# DRS1 (ATP-dependent RNA helicase DRS1), Candida albicans [Q5ACK7]

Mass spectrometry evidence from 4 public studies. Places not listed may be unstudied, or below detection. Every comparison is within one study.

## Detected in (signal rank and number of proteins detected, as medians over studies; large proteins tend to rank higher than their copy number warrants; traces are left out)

- cultured cells — rank 1100 of 3600 (3 studies, 700 to 1200)
- bone marrow-derived macrophages (Mus musculus with Candida albicans) — rank 3800 of 9300 (1 study)

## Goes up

- Spider medium vs YNB minimal medium — Candida albicans SC5314 cells — 2.5-fold (n=4)

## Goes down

- YNB-NAG vs YNB minimal medium — Candida albicans SC5314 cells — 1.8-fold (n=4)
- Lee medium vs YNB minimal medium — Candida albicans SC5314 cells — 2.8-fold (n=4)